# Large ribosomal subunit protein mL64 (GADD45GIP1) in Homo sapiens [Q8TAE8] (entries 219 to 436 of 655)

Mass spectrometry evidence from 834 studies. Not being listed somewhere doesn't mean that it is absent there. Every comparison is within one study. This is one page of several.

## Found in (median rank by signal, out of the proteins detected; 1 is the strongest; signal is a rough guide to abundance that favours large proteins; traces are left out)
1321N1 cells [#3400 of 11000 (1 study)]
liver [#2500 of 5800 (2 studies, 1700 to 3400)]
dermal microvascular endothelial cells [#2700 of 6700 (2 studies, 1900 to 3500)]
HCT-15 cells [#2500 of 5900 (2 studies, 1700 to 3300)]
THP-1 cells [#2500 of 5900 (13 studies, middle half 1800 to 3000)]
THP-1 macrophages [#2400 of 5200 (6 studies, 1500 to 3100)]
hTERT RPE-1 cells [#3000 of 7800 (2 studies, 2200 to 3700)]
CuFi-5 cells [#2000 of 3700 (1 study)]
brain microvascular endothelial cells [#2300 of 4900 (5 studies, 1300 to 3700)]
LPS141 cells [#3100 of 8200 (1 study)]
SW620 cells [#2800 of 6700 (4 studies, 1700 to 4300)]
DKFZ-BT66 cells [#2600 of 5700 (1 study)]
293T cells [#2900 of 7600 (1 study)]
ChiPS4 cells [#2100 of 3900 (1 study)]
MKN45 cells [#1700 of 2400 (1 study)]
myospheres [#1700 of 2500 (1 study)]
LS1034 cells [#3000 of 7900 (1 study)]
BT-474 cells [#2600 of 5800 (4 studies, 1800 to 3500)]
prostate cancer organoids [#2900 of 7100 (1 study)]
HAP1 cells [#2900 of 7200 (8 studies, middle half 2600 to 4200)]
Panc-1 cells [#2800 of 6600 (5 studies, 2100 to 3400)]
MCF7 and T47D cells [#2900 of 7400 (1 study)]
T-ALL cells [#3000 of 7500 (1 study)]
SW480 cells [#2900 of 7200 (6 studies, 1500 to 3500)]
DKFZ-BT40 cells [#2600 of 5600 (1 study)]
right atrium [#2500 of 5200 (2 studies, 2000 to 2900)]
pericytes [#2800 of 6500 (1 study)]
2-cell embryo [#2700 of 6100 (1 study)]
hepatocyte-like cells [#2000 of 3300 (1 study)]
myotubes [#1700 of 2500 (1 study)]
293T cells (Homo sapiens with Severe acute respiratory syndrome coronavirus 2) [#3000 of 7600 (1 study)]
HCT116 cells [#2700 of 6000 (25 studies, middle half 2000 to 2900)]
SK-N-SH cells [#2000 of 3300 (1 study)]
OMM2.3 cells [#2000 of 3300 (1 study)]
OVCAR-8 cells [#2700 of 6000 (1 study)]
left ventricle [#2500 of 5000 (5 studies, 2200 to 3500)]
ARPE-19 cells [#2800 of 6600 (2 studies, 2400 to 3300)]
IMR-32 cells [#2000 of 3200 (1 study)]
dermal fibroblasts [#2700 of 6100 (4 studies, 1800 to 3500)]
cerebral organoids [#2800 of 6500 (6 studies, 2200 to 3700)]
Flp-In 293 cells [#3100 of 7700 (1 study)]
trophectoderm stem cells [#1900 of 3000 (1 study)]
JHOC-5 cells [#2900 of 6900 (2 studies, 2600 to 3300)]
NT2-D1 cells [#2500 of 4800 (1 study)]
low-grade serous ovarian carcinoma cell lines [#2600 of 5500 (1 study)]
U2OS cells [#2900 of 6700 (12 studies, middle half 2400 to 3500)]
A549 cells (Homo sapiens with Influenza A virus) [#3000 of 7100 (4 studies, 2700 to 3100)]
SUM159PT cells [#2600 of 5600 (6 studies, 910 to 3200)]
imBMEP-A cells [#2100 of 3500 (1 study)]
A549-ACE2 cells (Homo sapiens with Severe acute respiratory syndrome coronavirus 2) [#2600 of 5200 (3 studies, 1900 to 2700)]
EGI-1 cells [#2700 of 5800 (1 study)]
lung microvascular endothelial cells [#2400 of 4600 (1 study)]
SNU-C5 cells (Homo sapiens with Escherichia coli) [#3400 of 9100 (1 study)]
neural progenitor cells [#3100 of 7300 (3 studies, 2900 to 3300)]
brain [#2700 of 5500 (2 studies, 2100 to 3200)]
prefrontal cortex [#3300 of 8500 (1 study)]
podocytes [#1900 of 2900 (1 study)]
aortic endothelial cells [#3300 of 8600 (1 study)]
COR-L24 cells [#3300 of 8500 (1 study)]
skin fibroblasts [#2700 of 5700 (3 studies, 2000 to 3600)]
iPSC-derived microglia [#2900 of 6700 (2 studies, 2800 to 3100)]
exocrine pancreas [#2800 of 5800 (2 studies, 2000 to 3500)]
kidney [#2300 of 3900 (3 studies, 1700 to 3100)]
C3A cells [#2100 of 3400 (1 study)]
PNT1A cells [#2600 of 5300 (1 study)]
epidermis of skin equivalent [#2200 of 3700 (1 study)]
stem cell-derived islets [#2500 of 4700 (1 study)]
MelJuSo cells [#2600 of 5000 (2 studies, 2200 to 3000)]
pancreatic islets [#2800 of 5800 (2 studies, 2600 to 2900)]
OV81.2 cells [#3100 of 7200 (1 study)]
heart [#2400 of 4300 (2 studies, 2300 to 2600)]
NCI-H660 cells [#3600 of 9500 (1 study)]
acute myeloid leukemia cells [#2400 of 4300 (1 study)]
HMy2.C1R cells [#3200 of 7700 (1 study)]
SIG-M5 cells [#2800 of 5800 (1 study)]
Caco-2 cells [#3000 of 6800 (3 studies, 1900 to 3600)]
myocardium [#2800 of 6000 (1 study)]
HaCaT cells [#3100 of 7100 (4 studies, 2400 to 3400)]
AGS cells [#2700 of 5300 (3 studies, 2200 to 2700)]
HPAC cells [#2900 of 6100 (1 study)]
pancreatic neuroendocrine neoplasm [#3100 of 7000 (1 study)]
bone marrow plasma cells [#2600 of 4900 (2 studies, 1200 to 4000)]
SNU-C5 cells [#3300 of 8000 (1 study)]
breast [#2800 of 5900 (1 study)]
SK-N-BE(2) cells (Homo sapiens with Human alphaherpesvirus 3) [#2800 of 5600 (1 study)]
endometrium [#2300 of 4000 (1 study)]
lung endothelial cells [#3400 of 8500 (1 study)]
AC16 cells [#3000 of 6500 (2 studies)]
SK-N-SH cells (Homo sapiens with Japanese encephalitis virus) [#2100 of 3200 (1 study)]
intestinal organoid monolayers (Homo sapiens with microbial community) [#3000 of 6300 (1 study)]
tonsil [#2700 of 5000 (1 study)]
kidney endothelial cells [#3500 of 8500 (1 study)]
bone marrow mesenchymal stromal cells [#2600 of 4800 (2 studies, 2200 to 3100)]
DLD-1 cells [#2600 of 4600 (7 studies, 1900 to 2700)]
SQ20B cells [#2100 of 3200 (1 study)]
peripheral blood leukocytes [#2400 of 4100 (1 study)]
D283 Med cells [#3700 of 9600 (1 study)]
soleus muscle [#2900 of 5800 (1 study)]
coronary artery endothelial cells [#2600 of 4800 (1 study)]
A-498 cells [#3300 of 7400 (1 study)]
LNCaP AI cells [#3100 of 6700 (1 study)]
iPSC-derived neural cells [#3500 of 8300 (1 study)]
kidney organoids [#2400 of 3800 (2 studies, 1800 to 2900)]
H1975 cells [#2100 of 3000 (1 study)]
skin organoid epidermis [#3200 of 7100 (1 study)]
iPSC-derived podocytes [#2200 of 3400 (1 study)]
kidney tubular epithelial cells [#3700 of 9200 (1 study)]
PSN1 cells [#3600 of 8900 (1 study)]
Panc 10.05 cells [#2800 of 5500 (1 study)]
skeletal muscle [#2500 of 4400 (2 studies, 2100 to 3000)]
SK-N-SH cells (Homo sapiens with West Nile virus) [#2200 of 3200 (1 study)]
medulloblastoma [#3500 of 8200 (1 study)]
OCI-AML2 cells [#2800 of 5200 (2 studies, 2200 to 3400)]
brain endothelial cells [#3500 of 8500 (1 study)]
OVSAHO cells [#2700 of 5000 (1 study)]
trophectoderm-like cells [#3600 of 8600 (1 study)]
KMS-34 cells [#2600 of 4700 (1 study)]
OECM-1 cells [#3100 of 6700 (1 study)]
HCC1937 cells [#2500 of 4100 (1 study)]
SCC61 cells [#2200 of 3300 (1 study)]
rectal cancer [#2400 of 4000 (1 study)]
peripheral blood AML blasts [#2900 of 5500 (1 study)]
iPSC-derived cardiac cells [#3200 of 6800 (1 study)]
iPSC-derived cardioids [#2600 of 4600 (1 study)]
Expi293F cells [#2300 of 3400 (1 study)]
AML blasts [#2900 of 5800 (2 studies, 2500 to 3400)]
intermediate monocytes [#2500 of 4100 (1 study)]
K562 cells [#3200 of 6900 (17 studies, middle half 2500 to 3300)]
medulloblastoma tumor [#3500 of 8300 (1 study)]
keratinocytes [#2500 of 4300 (3 studies, 1800 to 2900)]
esophagus [#2700 of 4700 (2 studies, 1800 to 3600)]
glioblastoma cells [#3300 of 7200 (3 studies, 1800 to 3400)]
MRC-5 cells (Homo sapiens with Simian adenovirus Y25 with Severe acute respiratory syndrome coronavirus 2) [#3000 of 5900 (1 study)]
melanoma [#3000 of 6100 (2 studies, 2800 to 3300)]
Huh7 xenograft tumor (Homo sapiens with Mus musculus) [#2600 of 4400 (1 study)]
cervical squamous cell carcinoma cells [#3100 of 6300 (1 study)]
TIG-3 cells [#3200 of 6700 (1 study)]
NB4 cells [#2700 of 4900 (2 studies, 2500 to 3000)]
U-937 cells [#3000 of 5800 (5 studies, 2200 to 4200)]
SK-HEP-1 cells [#2400 of 3600 (1 study)]
QBI-293 cells [#3300 of 7000 (1 study)]
KBM-7 cells [#3400 of 7500 (1 study)]
GAMG cells [#3300 of 7000 (2 studies)]
MRC-5 cells [#3000 of 5900 (1 study)]
colon [#2600 of 4300 (3 studies, 840 to 3000)]
hESC-derived organoids [#3300 of 7200 (1 study)]
T cells [#2600 of 4400 (3 studies, 2200 to 2900)]
PC-3 cells [#3400 of 7200 (6 studies, 2200 to 5000)]
lung [#3900 of 9800 (2 studies, 2500 to 5300)]
blood platelets [#2500 of 4100 (1 study)]
perirhinal cortex [#2800 of 4900 (1 study)]
JSQ-3 cells [#2300 of 3300 (1 study)]
U1 cells (Homo sapiens with Human immunodeficiency virus 1) [#3200 of 6400 (1 study)]
IMR-90 cells [#3400 of 7500 (1 study)]
THP-1 cells (Homo sapiens with Semliki Forest virus) [#2800 of 4900 (1 study)]
A549-ACE2 cells (Homo sapiens with Severe acute respiratory syndrome-related coronavirus) [#2800 of 4800 (1 study)]
SK-MEL-239 cells [#2700 of 4700 (1 study)]
liver endothelial cells [#3700 of 8400 (1 study)]
endothelial cells [#2600 of 4300 (1 study)]
OCI-AML5 cells [#3100 of 5900 (1 study)]
KCNR cells [#3800 of 8700 (1 study)]
meibomian gland carcinoma cells [#2500 of 3800 (1 study)]
LP-1 cells [#3600 of 8100 (1 study)]
heart left ventricle [#3300 of 6800 (2 studies, 2900 to 3800)]
iPSC-derived neuronal cells [#3500 of 7600 (1 study)]
HUVEC-CS cells [#3100 of 5900 (1 study)]
HFFF-TERT fibroblasts (Homo sapiens with Human betaherpesvirus 5) [#3400 of 7000 (2 studies, 2600 to 4100)]
stem cell-derived cerebral organoids [#3000 of 5600 (1 study)]
451Lu cells [#2600 of 4000 (1 study)]
KG-1 cells [#3200 of 6000 (1 study)]
synovial fibroblasts [#3200 of 6000 (1 study)]
OCI-AML3 cells [#2600 of 4100 (3 studies, 660 to 3100)]
iPSC-derived cortical neurons [#3000 of 5500 (2 studies, 2900 to 3200)]
SaOS-2 cells [#3000 of 5400 (2 studies, 1900 to 4200)]
H460 cells [#2800 of 4800 (2 studies, 1600 to 4100)]
retinal pigment epithelium [#3500 of 7100 (1 study)]
RS4;11 cells [#3200 of 5800 (1 study)]
AC16 cells (Homo sapiens with Severe acute respiratory syndrome coronavirus 2) [#2700 of 4400 (1 study)]
EOL-1 cells [#3200 of 5900 (1 study)]
trophoblast stem cells [#2700 of 4400 (1 study)]
HaCaT cells (Homo sapiens with Human alphaherpesvirus 1) [#3200 of 5800 (1 study)]
Hep3B2.1-7 cells [#3400 of 6600 (1 study)]
ME-1 cells [#3200 of 5800 (1 study)]
A549 cells (Homo sapiens with Influenza B virus) [#3100 of 5300 (1 study)]
CD4+CCR6+ T cells [#3000 of 5000 (1 study)]
brain organoids (Homo sapiens with Oropouche virus) [#3000 of 5200 (1 study)]
blood outgrowth endothelial cells [#3800 of 8300 (1 study)]
NCI-H2030 cells [#3300 of 6200 (1 study)]
umbilical vein endothelial cells [#3200 of 5900 (3 studies, 3200 to 3700)]
HK-2 cells (Homo sapiens with Severe acute respiratory syndrome coronavirus 2) [#2800 of 4300 (1 study)]
Kasumi-1 cells [#2800 of 4500 (3 studies, 1400 to 3900)]
osteosarcoma cells [#3600 of 7100 (1 study)]
A549-hACE2 cells (Homo sapiens with Severe acute respiratory syndrome coronavirus 2) [#3500 of 6700 (1 study)]
UM-UC-3 cells [#3100 of 5200 (1 study)]
Ramos cells [#3500 of 6600 (3 studies, 1600 to 3700)]
iPSC-derived midbrain dopaminergic neurons [#3500 of 6800 (2 studies, 3100 to 3900)]
mature monocyte-derived dendritic cells (Homo sapiens with human herpesvirus 2) [#2700 of 3800 (1 study)]
left atrium [#3100 of 5300 (1 study)]
liver metastasis [#3600 of 7000 (1 study)]
Merkel cell carcinoma xenograft tumor (Homo sapiens with Mus musculus) [#4400 of 11000 (1 study)]
cortical organoids [#3200 of 5400 (2 studies, 2700 to 3600)]
VCaP cells [#3400 of 6300 (2 studies, 3300 to 3500)]
cardiac endothelial cells [#4000 of 8400 (1 study)]
A549-hACE2 cells [#3500 of 6700 (1 study)]
neurons [#3300 of 5800 (1 study)]
MM6 cells [#3300 of 5900 (1 study)]
double-positive cells [#3300 of 5800 (1 study)]
mesenchymal stem cells [#3600 of 6900 (2 studies, 3200 to 4000)]
MDA-MB-231-LM2 cells [#3200 of 5600 (1 study)]
SKM-1 cells [#3400 of 6000 (1 study)]
HFF-1 cells (Homo sapiens with Human betaherpesvirus 5) [#3100 of 5100 (1 study)]
monocyte-derived macrophages [#3300 of 5900 (3 studies, 2100 to 3700)]
urothelial cells [#3800 of 7500 (1 study)]
HepAD38 cells [#2900 of 4400 (1 study)]
SD-1 cells [#3300 of 5700 (1 study)]
adrenal gland [#3600 of 6900 (2 studies, 3100 to 4200)]
KG-1a cells [#3400 of 6000 (1 study)]
PL-21 cells [#3300 of 5700 (1 study)]